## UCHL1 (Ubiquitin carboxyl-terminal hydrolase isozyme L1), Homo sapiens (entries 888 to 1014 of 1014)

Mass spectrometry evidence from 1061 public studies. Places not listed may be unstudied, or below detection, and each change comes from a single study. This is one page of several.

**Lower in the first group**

day 6 vs day 0 of neuronal differentiation, in H9 human embryonic stem cells differentiating into induced neurons by NGN2 induction: 4.9x (n=2); this study has 2 more such comparisons
aneurysm tissue without thrombus vs control aorta, in infrarenal abdominal aorta tissue from human adults: 2.3x (n=5)
day 60 vs day 5 of maturation, wild type, in human iPSC-derived cardiomyocytes: 4.1x (n=3)
day 17 of differentiation vs day 0, in human induced pluripotent stem cells differentiated into keratinocytes in culture: 4.2x (n=5)
passage 0 vs day 17 of differentiation, in human induced pluripotent stem cells differentiated into keratinocytes in culture: 1.7x (n=5)
day 3 of neuronal differentiation vs undifferentiated iPSCs, in human KOLF2.1J iPSCs differentiated into neurons in culture: 3.1x (n=5)
day 3 vs day 0 of doxycycline-induced NGN3 differentiation, in human NGN3-inducible iPSC-derived neurons (NGN3m line) differentiated in culture: 1.9x (n=3)
day 5 vs day 0 of doxycycline-induced NGN3 differentiation, in human NGN3-inducible iPSC-derived neurons (NGN3m line) differentiated in culture: 2.9x (n=3)
day 5 vs day 3 of doxycycline-induced NGN3 differentiation, in human NGN3-inducible iPSC-derived neurons (NGN3m line) differentiated in culture: 1.6x (n=3)
day 4 of differentiation vs day 0 iPSCs, in human Ff-I01 iPSCs differentiated into hepatocyte-like cells in 2D culture: 1.8x (n=2)
day 7 of differentiation vs day 0 iPSCs, in human Ff-I01 iPSCs differentiated into hepatocyte-like cells in 2D culture: 6.8x (n=3)
day 9 of differentiation vs day 0 iPSCs, in human Ff-I01 iPSCs differentiated into hepatocyte-like cells in 2D culture: 6.2x (n=3)
day 11 of differentiation vs day 0 iPSCs, in human Ff-I01 iPSCs differentiated into hepatocyte-like cells in 2D culture: 14x (n=3); this study has 3 more such comparisons
chromophobe renal cell carcinoma tumour vs adjacent healthy kidney tissue, in adjacent non-tumour kidney tissue from patients with chromophobe renal cell carcinoma: 3.6x (n=10)
differentiation day 2 (48 h) vs proliferating myoblasts (day -1), in immortalized human KM155C25 skeletal muscle satellite cells: 1.4x (n=3)
differentiation day 3 (72 h) vs proliferating myoblasts (day -1), in immortalized human KM155C25 skeletal muscle satellite cells: 1.5x (n=3)
differentiation day 4 (96 h) vs proliferating myoblasts (day -1), in immortalized human KM155C25 skeletal muscle satellite cells: 1.5x (n=3)
hepatocellular carcinoma vs intrahepatic cholangiocarcinoma on normal liver, in fresh-frozen tumour tissue from patients with liver or bile duct cancers: 2.2x (n=6)
liver metastasis vs normal adjacent colon mucosa, in liver tissue of patients with metastatic colorectal cancer vs colon tissue of patients with metastatic colorectal cancer: 2.9x (n=4)
LNCaP prostate cancer cells vs benign RWPE-1 cells, both in MEM, in human LNCaP prostate cancer cells vs human RWPE-1 benign prostate epithelial cells: quantified only in RWPE-1 MEM (n=3)
doxycycline-induced expanded PABPN1 (Ala16) vs vehicle, in cytosolic fraction of human MB135 myoblasts with inducible PABPN1 Ala16: 1.7x (n=3)
MDA-MB-231 triple-negative breast cancer cells vs non-tumorigenic MCF-10A cells, in human MDA-MB-231 breast cancer cells vs human MCF-10A breast epithelial cells: 15x (n=9)
SKAP2 knockout vs wild type, in human NB4 promyelocytic leukemia cells differentiated with ATRA for 7 days: 3.4x (n=3)
neural progenitor cells vs pluripotent stem cells, in neural progenitor cells differentiated from human induced pluripotent stem cells vs human induced pluripotent stem cells: 2.7x (n=6)
day 59 duct-like organoids vs day 13 pancreatic progenitors, in pancreatic cells differentiated in vitro from human embryonic stem cell line HUES8: 2.9x (n=3)
PC3 prostate cancer cells vs benign RWPE-1 cells, both in MEM, in human PC3 prostate cancer cells vs human RWPE-1 benign prostate epithelial cells: quantified only in RWPE-1 MEM (n=3)
4 days vs 0 min of differentiation, in human pluripotent stem cells differentiating into cerebral organoids: 1.6x (n=4)
8 days vs 0 min of differentiation, in human pluripotent stem cells differentiating into cerebral organoids: 1.6x (n=4)
Sertoli cell only syndrome vs obstructive azoospermia with normal spermatogenesis, in formalin-fixed paraffin-embedded testis biopsies from men with azoospermia: 1.6x (n=9)
BAP1 overexpression vs control, in trophoblast organoids derived from human trophoblast stem cells: 3.9x (n=3)
etoposide-resistant WERI-ETOR vs parental WERI-RB1, in human WERI-RB1 retinoblastoma cells: 3.4x (n=5)

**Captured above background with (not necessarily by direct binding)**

anti-PP4C vs IgG, control shRNA, in immunoprecipitates from human 59M ovarian cancer cells: 2.4x (n=3)
HA-SARS-CoV-2 ORF3 pull-down vs control pull-down, in anti-HA pull-downs from human A549 cells expressing HA-tagged viral proteins: 5.6x (n=4)
NCAP-GFP-His pull-down vs GFP-His alone, both after 100 µM arsenite for 1 h, in anti-His pull-downs from human A549 lung carcinoma cells transfected with GFP-His-tagged constructs: 2.6x (n=3)
p62 pull-down vs IgG control, untreated cells, in anti-p62 immunoprecipitates from human A549 cells vs IgG control immunoprecipitates from human A549 cells: 27x (n=4)
CLN3-HA pull-down under starvation vs control pull-down, in anti-HA immunoprecipitates from human ARPE19 cells with doxycycline-inducible CLN3-HA: 3.4x (n=3)
HA-Ub-PA probe pull-down vs no-probe control, in anti-HA pull-downs of lysate from human BT549 breast cancer cells: 140x (n=2)
HA-Ub-VME probe pull-down vs no-probe control, in anti-HA pull-downs of lysate from human BT549 breast cancer cells: 630x (n=2)
RP11-433J24.5 microprotein pull-down vs FLAG control, in anti-FLAG pull-downs from human cells expressing FLAG-tagged constructs: quantified only in RP11-433J24.5 bait (n=3)
PIH1D1 BioID vs EGFP BioID, with FBS, in streptavidin pull-downs of BioID-labelled proteins from human Flp-In T-REx 293 cells: 5.5x (n=3)
PIH1D1 BioID vs EGFP BioID, starvation, in streptavidin pull-downs of BioID-labelled proteins from human Flp-In T-REx 293 cells: quantified only in PIH1D1 starved (n=3)
METTL3-BirA* (C-terminal) pull-down vs BirA* alone, in streptavidin BioID pull-downs from human HEK293 T-REx Flp-In cells: 3.3x (n=4)
METTL3-BirA* (C-terminal) pull-down vs NLS-BirA*, in streptavidin BioID pull-downs from human HEK293 T-REx Flp-In cells: 4.3x (n=4)
PP1alpha pull-down vs GFP alone, in Strep-Tactin pull-downs from human HEK293 Flp-In T-REx cells stably expressing Strep-HA tagged bait proteins: 11x (n=3)
NEDD8 bait vs empty beads, in affinity enrichments from human HEK293 cell extracts: 530x (n=3)
pS65-NEDD8 bait vs empty beads, in affinity enrichments from human HEK293 cell extracts: 560x (n=3)
non-hydrolyzable pS65-NEDD8 bait vs empty beads, in affinity enrichments from human HEK293 cell extracts: 110x (n=3)
ubiquitin bait vs empty beads, in affinity enrichments from human HEK293 cell extracts: 2800x (n=3); this study has 2 more such comparisons
APEX2-CFTR WT pull-down vs non-transfected cells, in streptavidin pull-downs of biotinylated proteins from human HEK293 cells: quantified only in APEX2-CFTR WT (n=3)
cytosolic IDE-TurboID vs MTS-Ova TurboID control, both with biotin, in streptavidin pull-downs of biotinylated proteins from lentivirally transduced human HEK293 cells: 74x (n=4)
anti-SSBP1 antibody vs control IgG, in antibody-guided proximity-labeling pull-downs from human HEK293T cells: quantified only in SSBP1 antibody (n=3)
anti-TOMM20 antibody vs control IgG, in antibody-guided proximity-labeling pull-downs from human HEK293T cells: 13x (n=3)
ubiquitin pull-down vs empty beads, in Strep-Tactin pull-downs from human HEK293T cell lysate: 2900x (n=3)
Strep-tagged ubiquitin pull-down vs empty beads, in Strep-Tactin pull-downs from human HEK293T whole cell extract: 120x (n=3)
APEX2-HspB2 with equimolar HspB3 vs APEX2-NLS control, in streptavidin pull-downs of biotinylated proteins from human HEK293T cells: 3.4x (n=2)
chromatosome (unmodified H1.2) pull-down vs empty beads, in streptavidin-bead pull-downs from human HEK293T cell lysate: quantified only in chromatosome unmodified (n=3)
Flag-p62 pull-down vs empty vector pull-down, in anti-Flag pull-downs from human HEK293T cells: quantified only in Flag-p62 (n=3)
TLR7 probe vs IgG control, in streptavidin pull-downs of cell-surface proximity-labelled human MEL562 melanoma cells: 5.8x (n=3)
IFNAR1-TurboID vs Lyn11-GFP-TurboID, both with IFN-α2 for 60 min, in streptavidin pull-downs of biotinylated proteins from human MRC-5/hTERT lung fibroblasts expressing TurboID fusions: quantified only in IFNAR1 60 min (n=3)
endocytosed biotinylated capture vs control capture, hypoxia, in streptavidin pull-downs from patient-derived glioblastoma culture U3047MG: 4.1x (n=3)
NEDD8 bait vs empty beads, in affinity enrichments from human SH-SY5Y cell extracts: 80x (n=3)
pS65-NEDD8 bait vs empty beads, in affinity enrichments from human SH-SY5Y cell extracts: 52x (n=3)
ubiquitin bait vs empty beads, in affinity enrichments from human SH-SY5Y cell extracts: 400x (n=3)
pS65-ubiquitin bait vs empty beads, in affinity enrichments from human SH-SY5Y cell extracts: 340x (n=3)
non-hydrolyzable pS65-ubiquitin bait vs empty beads, in affinity enrichments from human SH-SY5Y cell extracts: 390x (n=3)
HA-Ub-PA probe pull-down vs no-probe control, in anti-HA pull-downs from human SH-SY5Y neuroblastoma cell lysates: 31x (n=2)
HA-Ub-PA probe pull-down vs no-probe control, in anti-HA pull-downs from human SH-SY5Y neuroblastoma cell lysates: 120x (n=2)
OB-b3 probe vs parent compound OB-b alone, in streptavidin-type (NeutrAvidin) enrichment of probe-labelled proteins from human SJSA-1 cells: quantified only in probe (n=4)
Env BioID vs negative control, in BioID proximity-labelled proteins from human T-REx HEK293 cells: 3.3x (n=4)
NS2A BioID vs negative control, in BioID proximity-labelled proteins from human T-REx HEK293 cells: 8.6x (n=3)
NS2B BioID vs negative control, in BioID proximity-labelled proteins from human T-REx HEK293 cells: 3.8x (n=4)

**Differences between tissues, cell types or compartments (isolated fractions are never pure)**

primary adipocytes vs stromal vascular fraction, in Homo sapiens: 22x higher (n=7)
anion exchange late peak vs protein extract, in guanidine-HCl extracts of thoracic aortic aneurysm tissue from patients: 4.2x lower (n=3)
anion exchange early peak vs protein extract, in guanidine-HCl extracts of thoracic aortic aneurysm tissue from patients: 2.6x lower (n=3)
heparin cation exchange peak vs protein extract, in guanidine-HCl extracts of thoracic aortic aneurysm tissue from patients: 15x lower (n=4)
density fraction 7 (mitochondria-enriched EVs) vs fraction 4 (endo-lysosomal-enriched EVs), in extracellular vesicles isolated by density gradient from postmortem brain tissue of individuals with Alzheimer's disease: 1.8x lower (n=8)
density fraction 8 vs fraction 1, in extracellular vesicles isolated by density gradient from postmortem brain tissue of individuals with Alzheimer's disease: 2x lower (n=5)
CAF secretome vs colorectal cancer cell secretome, in Homo sapiens culture medium: 2.5x higher (n=9)
cancer-associated fibroblasts vs cancer cell lines, in Homo sapiens: 13x higher (n=3)
P1 subpopulation vs unfractionated bulk sEVs, in Homo sapiens cardiac progenitor cells extracellular vesicles: 3.8x higher (n=4)
P1 vs P2 subpopulation, in small extracellular vesicles from human cardiac progenitor cell cultures, SEC-separated: 17x higher (n=4)
artery vs adjacent parenchyma, non-demented control, in Homo sapiens: 1.7x lower (n=4)
isolated cerebral vessels vs bulk cortical tissue, in cortical brain tissue of healthy adult humans: 15x lower (n=4)
DCX-YFP high vs DCX-YFP negative cells, time point 1, in FACS-sorted cells from human cerebral organoids carrying a DCX-YFP reporter: 2x higher (n=3)
DCX-YFP positive vs negative cells, time point 2, in FACS-sorted cells from human cerebral organoids carrying a DCX-YFP reporter: 2.5x higher (n=3)
cortical plate vs ventricular zone, in microdissected layers of human developing neocortex: 3.4x higher (n=4, technical repeats)
nucleus vs cytoplasm in mock-infected cells, in Homo sapiens cultured cells: 6.8x lower (n=4)
cultured fibroblasts vs cultured keratinocytes, in Homo sapiens: 3.5x higher (n=5)
FOXJ1-positive vs FOXJ1-negative epithelium, in laser-microdissected epithelial cells from human fallopian tube lesions and high-grade serous carcinoma: 2.6x higher (n=25)
fibroblasts vs embryonic stem cells, in Homo sapiens: 15x lower (n=3)
fibroblasts vs iPSCs, in Homo sapiens: 2.2x lower (n=3)
foreskin fibroblasts vs H9 embryonic stem cells, in Homo sapiens: 1.7x lower (n=3)
foreskin fibroblasts vs HS980 embryonic stem cells, in Homo sapiens: 1.8x lower (n=3)
nuclear vs cytoplasmic fraction, mock-infected, in Homo sapiens foreskin fibroblasts: 9.6x lower (n=3)
HBMEC/ciB vs hCMEC/D3 plasma membrane, in Homo sapiens plasma membrane: 4.3x higher (n=3)
immortalized HCMEC/D3 cells vs primary HBMVEC, in Homo sapiens: 110x lower (n=3)
nuclear fraction vs cytoplasmic fraction, in Homo sapiens HEK293F cells: 19x lower (n=4)
microsomes vs cell lysate, in human HEK293T cells expressing cleavable epitope-tagged REEP5: 1.4x lower (n=3)
hepatic stellate cells vs hepatocytes, in Homo sapiens: quantified only in Stellate cells (n=3)
HepG2 cells vs PH5CH hepatocytes, in Homo sapiens: 130x lower (n=3)
HLE cells vs PH5CH hepatocytes, in Homo sapiens: 1.5x higher (n=3)
HT-29 cells vs iPSCs, in Homo sapiens: 14x lower (n=3)
Huh-7 Lunet hepatoma cells vs HEK293 cells, in Homo sapiens: 3.4x higher (n=4)
HUVECs vs iPSCs, in Homo sapiens: 3.6x lower (n=3)
neurites vs somata, wild-type ZNF804A, in Homo sapiens iPSC-derived cortical neurons: 1.9x higher (n=5)
KURAMOCHI vs OVSAHO cells, in Homo sapiens: 8.6x higher (n=6)
MCF-7 vs HEK293 cells, in Homo sapiens: 8.9x lower (n=3)
nucleus vs whole cell input, in human neural stem cells: 3.1x lower (n=4)
nucleus vs cytosol, in human neural stem cells: 3.6x lower (n=4)
hSYN1::dTomato+ neurons vs SOX2::EGFP+ progenitors at day 40, in Homo sapiens: 2.1x higher (n=3)
hSYN1::dTomato+ neurons vs SOX2::EGFP+ progenitors at day 60, in Homo sapiens: 2x higher (n=3)
hSYN1::dTomato+ neurons vs SOX2::EGFP+ progenitors at day 90, in Homo sapiens: 2x higher (n=3)
hSYN1::dTomato+ neurons vs SOX2::EGFP+ progenitors at day 120, in Homo sapiens: 2.3x higher (n=3)
islets vs exocrine tissue, non-pregnant, in Homo sapiens: 26x higher (n=6)
stroma vs tumor epithelium, in Homo sapiens: 6.6x higher (n=15)
large EVs vs small EVs, both from non-demented controls, in Homo sapiens prefrontal cortex: 3.5x higher (n=3, technical repeats)
RKO cells vs iPSCs, in Homo sapiens: 26x lower (n=3)
skull vs pelvis, in Homo sapiens: 2.4x higher (n=15)
skull vs vertebra, in Homo sapiens: 3.6x higher (n=15)
extruded nanovesicles vs whole cell lysate, in Homo sapiens trophectoderm stem cells: 8.3x lower (n=5)
whole adipose tissue vs stromal vascular fraction, in Homo sapiens: 9.1x higher (n=7)
purified myelin vs white matter homogenate, in Homo sapiens white matter: 8.9x lower (n=2)

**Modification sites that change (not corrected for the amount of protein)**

K105 acetylation (P09936): HDAC3 knockout with catalytically inactive HDAC3 vs wild type, in human HAP1 cells: 2.1x lower (n=3)
K4 ubiquitination (GlyGly-Lys) (P09936): SARS-CoV-2 infection (24 h) vs mock, in human A549-ACE2 cells: 1.9x higher (n=4)
K4 ubiquitylation (GlyGly on lysine) (P09936): atrial fibrillation vs sinus rhythm, in left atrial appendage tissue of patients undergoing cardiac valve surgery: 4x higher (n=3)
K71 acetylation (P09936): HDAC3 knockout with catalytically inactive HDAC3 vs wild type, in human HAP1 cells: 1.5x lower (n=3)
K83 acetylation (P09936): HDAC3 knockout with catalytically inactive HDAC3 vs wild type, in human HAP1 cells: 1.5x lower (n=3)